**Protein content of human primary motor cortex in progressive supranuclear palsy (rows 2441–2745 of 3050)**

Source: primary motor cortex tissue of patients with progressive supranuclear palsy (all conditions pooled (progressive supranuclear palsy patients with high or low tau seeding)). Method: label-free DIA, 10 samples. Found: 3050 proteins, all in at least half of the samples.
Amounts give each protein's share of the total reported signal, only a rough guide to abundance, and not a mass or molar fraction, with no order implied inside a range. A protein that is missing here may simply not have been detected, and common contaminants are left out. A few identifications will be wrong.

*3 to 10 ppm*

| Symbol | Accession |
| --- | --- |
| AASDHPPT | Q9NRN7 |
| ABCF2 | Q9UG63 |
| ABHD14B | Q96IU4 |
| ACOX1 | Q15067 |
| ACSF3 | Q4G176 |
| ADAM11 | O75078 |
| ADGRE5 | P48960 |
| AGAP1 | Q9UPQ3 |
| ALDH1L2 | Q3SY69 |
| ALS2 | Q96Q42 |
| ANKRD39 | Q53RE8 |
| APLP2 | Q06481 |
| ARFGAP3 | Q9NP61 |
| ARFIP2 | P53365 |
| ARHGEF12 | Q9NZN5 |
| ARHGEF18 | Q6ZSZ5 |
| ARL8A | Q96BM9 |
| ASPH | Q12797 |
| ATL2 | Q8NHH9 |
| ATL3 | Q6DD88 |
| ATP13A1 | Q9HD20 |
| ATP9A | O75110 |
| BCR | P11274 |
| CAB39L | Q9H9S4 |
| CACNA2D2 | Q9NY47 |
| CACNG8 | Q8WXS5 |
| CALB1 | P05937 |
| CASK | O14936 |
| CBARP | Q8N350 |
| CBX1 | P83916 |
| CCNY | Q8ND76 |
| CD5L | O43866 |
| CDK5RAP3 | Q96JB5 |
| CDKN1C | P49918 |
| CHDH | Q8NE62 |
| CHMP6 | Q96FZ7 |
| CHN1 | P15882 |
| CHP1 | Q99653 |
| CISD3 | P0C7P0 |
| CLPTM1 | O96005 |
| CNKSR2 | Q8WXI2 |
| CNPY3 | Q9BT09 |
| COL4A5 | P29400 |
| COPZ1 | P61923 |
| COQ9 | O75208 |
| CORO7 | P57737 |
| COX20 | Q5RI15 |
| CPNE2 | Q96FN4 |
| CPSF6 | Q16630 |
| CPT2 | P23786 |
| CTNNA1 | P35221 |
| CTNNBIP1 | Q9NSA3 |
| CTPS2 | Q9NRF8 |
| CYB5R2 | Q6BCY4 |
| DCHS1 | Q96JQ0 |
| DDI2 | Q5TDH0 |
| DDRGK1 | Q96HY6 |
| DGKE | P52429 |
| DIP2C | Q9Y2E4 |
| DMD | P11532 |
| DNAJB11 | Q9UBS4 |
| DNPEP | Q9ULA0 |
| EARS2 | Q5JPH6 |
| ECPAS | Q5VYK3 |
| EDC4 | Q6P2E9 |
| EIF2S2 | P20042 |
| EIF3G | O75821 |
| EIF3I | Q13347 |
| EIF3K | Q9UBQ5 |
| EMC7 | Q9NPA0 |
| ENPP2 | Q13822 |
| EPM2AIP1 | Q7L775 |
| EPS15 | P42566 |
| EXOC4 | Q96A65 |
| EXOC8 | Q8IYI6 |
| F13A1 | P00488 |
| F8A1 | P23610 |
| FBLN1 | P23142 |
| FBN1 | P35555 |
| FDPS | P14324 |
| FGFR1OP2 | Q9NVK5 |
| FKBP5 | Q13451 |
| FMOD | Q06828 |
| FRMD4A | Q9P2Q2 |
| FSD1 | Q9BTV5 |
| G6PD | P11413 |
| GABRB2 | P47870 |
| GABRG2 | P18507 |
| GAK | O14976 |
| GDPD1 | Q8N9F7 |
| GIGYF2 | Q6Y7W6 |
| GOLGA3 | Q08378 |
| GRIA4 | P48058 |
| GRK2 | P25098 |
| GRM2 | Q14416 |
| GRM3 | Q14832 |
| GSPT1 | P15170 |
| HDAC11 | Q96DB2 |
| HNRNPH2 | P55795 |
| HOOK3 | Q86VS8 |
| HPCA | P84074 |
| HTRA1 | Q92743 |
| IBA57 | Q5T440 |
| IDS | P22304 |
| IGBP1 | P78318 |
| ILVBL | A1L0T0 |
| ITGA5 | P08648 |
| ITPKB | P27987 |
| ITSN2 | Q9NZM3 |
| KIAA1549 | Q9HCM3 |
| KIF3A | Q9Y496 |
| LRIG1 | Q96JA1 |
| LSP1 | P33241 |
| LZTS3 | O60299 |
| MAP2K2 | P36507 |
| MAP3K7 | O43318 |
| MARCHF5 | Q9NX47 |
| MARK2 | Q7KZI7 |
| MCCC1 | Q96RQ3 |
| MESD | Q14696 |
| MRPL13 | Q9BYD1 |
| MRPL49 | Q13405 |
| MT-ND5 | P03915 |
| MT1H | P80294 |
| MT1X | P80297 |
| MYG1 | Q9HB07 |
| MYO1C | O00159 |
| NAE1 | Q13564 |
| NCK1 | P16333 |
| NCLN | Q969V3 |
| NES | P48681 |
| NISCH | Q9Y2I1 |
| NMT1 | P30419 |
| NOP10 | Q9NPE3 |
| NOP56 | O00567 |
| NQO1 | P15559 |
| NUBP1 | P53384 |
| NUDT16 | Q96DE0 |
| NUMA1 | Q14980 |
| NUP62 | P37198 |
| OXSM | Q9NWU1 |
| PA2G4 | Q9UQ80 |
| PAM16 | Q9Y3D7 |
| PANK2 | Q9BZ23 |
| PDF | Q9HBH1 |
| PDLIM2 | Q96JY6 |
| PDZD8 | Q8NEN9 |
| PFAS | O15067 |
| PGAM2 | P15259 |
| PHACTR1 | Q9C0D0 |
| PIK3R1 | P27986 |
| PIK3R4 | Q99570 |
| PIP4P2 | Q8N4L2 |
| PITPNM1 | O00562 |
| PLAA | Q9Y263 |
| PMPCB | O75439 |
| PNPLA6 | Q8IY17 |
| PPFIA4 | O75335 |
| PPP1R12C | Q9BZL4 |
| PPP2R2D | Q66LE6 |
| PPP3CC | P48454 |
| PPP6R3 | Q5H9R7 |
| PRCC | Q92733 |
| PREPL | Q4J6C6 |
| PRODH | O43272 |
| PRPF19 | Q9UMS4 |
| PRPSAP1 | Q14558 |
| PSMD10 | O75832 |
| PSMD5 | Q16401 |
| PSMD7 | P51665 |
| PSME1 | Q06323 |
| PTPRF | P10586 |
| PXN | P49023 |
| RAB2B | Q8WUD1 |
| RAB6D | Q53S08 |
| RAB8B | Q92930 |
| RAB9A | P51151 |
| RANBP6 | O60518 |
| RBM39 | Q14498 |
| RBP1 | P09455 |
| RBSN | Q9H1K0 |
| RCC1 | P18754 |
| RHEB | Q15382 |
| RIMS2 | Q9UQ26 |
| RMND1 | Q9NWS8 |
| RNF13 | O43567 |
| ROGDI | Q9GZN7 |
| RPL32 | P62910 |
| RRBP1 | Q9P2E9 |
| RTRAF | Q9Y224 |
| SCN2B | O60939 |
| SDCBP | O00560 |
| SDF2L1 | Q9HCN8 |
| SEC24B | O95487 |
| SF3B3 | Q15393 |
| SHMT2 | P34897 |
| SKIC3 | Q6PGP7 |
| SLC12A6 | Q9UHW9 |
| SLC1A4 | P43007 |
| SLC24A2 | Q9UI40 |
| SLC25A46 | Q96AG3 |
| SLC7A14 | Q8TBB6 |
| SLC8A1 | P32418 |
| SLK | Q9H2G2 |
| SMN1 | Q16637 |
| SMOC1 | Q9H4F8 |
| SNRNP70 | P08621 |
| SNRPB | P14678 |
| SON | P18583 |
| SORBS3 | O60504 |
| SORL1 | Q92673 |
| SPAG9 | O60271 |
| SPATA20 | Q8TB22 |
| SPON1 | Q9HCB6 |
| SPTB | P11277 |
| SSB | P05455 |
| STAT3 | P40763 |
| STRN4 | Q9NRL3 |
| STXBP5L | Q9Y2K9 |
| SUGP2 | Q8IX01 |
| SUPV3L1 | Q8IYB8 |
| SYAP1 | Q96A49 |
| SYNCRIP | O60506 |
| TACO1 | Q9BSH4 |
| TBC1D15 | Q8TC07 |
| TBC1D9B | Q66K14 |
| TCEA1 | P23193 |
| TCEAL5 | Q5H9L2 |
| TDRKH | Q9Y2W6 |
| TECPR1 | Q7Z6L1 |
| TECPR2 | O15040 |
| THOP1 | P52888 |
| TIAM2 | Q8IVF5 |
| TIMM29 | Q9BSF4 |
| TIMM50 | Q3ZCQ8 |
| TMEM35A | Q53FP2 |
| TOP2B | Q02880 |
| TRAPPC10 | P48553 |
| TRAPPC3 | O43617 |
| TRPT1 | Q86TN4 |
| TSC2 | P49815 |
| TSR2 | Q969E8 |
| TTLL12 | Q14166 |
| UBA5 | Q9GZZ9 |
| UBE2I | P63279 |
| UBE2K | P61086 |
| USP15 | Q9Y4E8 |
| USP46 | P62068 |
| VAC14 | Q08AM6 |
| VPS26C | O14972 |
| VPS33A | Q96AX1 |
| VPS36 | Q86VN1 |
| VTA1 | Q9NP79 |
| WASF2 | Q9Y6W5 |
| WDR48 | Q8TAF3 |
| WFS1 | O76024 |
| YTHDF3 | Q7Z739 |
| ZPR1 | O75312 |

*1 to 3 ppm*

| Gene name | Accession |
| --- | --- |
| ADA | P00813 |
| ALDH1B1 | P30837 |
| C2CD2 | Q9Y426 |
| C8orf82 | Q6P1X6 |
| CACNB3 | P54284 |
| CDC5L | Q99459 |
| CLIP3 | Q96DZ5 |
| COQ5 | Q5HYK3 |
| COQ8A | Q8NI60 |
| CRTC2 | Q53ET0 |
| DOCK9 | Q9BZ29 |
| EDF1 | O60869 |
| EIF3E | P60228 |
| ELMO1 | Q92556 |
| ERLEC1 | Q96DZ1 |
| FAM98A | Q8NCA5 |
| FBXL18 | Q96ME1 |
| HDLBP | Q00341 |
| HMGB1 | P09429 |
| HMGCL | P35914 |
| KATNAL1 | Q9BW62 |
| LIMS1 | P48059 |
| MVK | Q03426 |
| NF1 | P21359 |
| NGEF | Q8N5V2 |
| OSGEP | Q9NPF4 |
| P2RX7 | Q99572 |
| PABIR2 | Q7Z309 |
| PARVA | Q9NVD7 |
| PBDC1 | Q9BVG4 |
| PLS1 | Q14651 |
| PSMB3 | P49720 |
| PTBP2 | Q9UKA9 |
| RASGRF1 | Q13972 |
| RBMXL1 | Q96E39 |
| SCG3 | Q8WXD2 |
| SDF2 | Q99470 |
| SERBP1 | Q8NC51 |
| SERINC1 | Q9NRX5 |
| SH3GLB1 | Q9Y371 |
| SHC1 | P29353 |
| SHPK | Q9UHJ6 |
| SLC6A9 | P48067 |
| SMS | P52788 |
| TIMM10B | Q9Y5J6 |
| UBE2Z | Q9H832 |
| YBX1 | P67809 |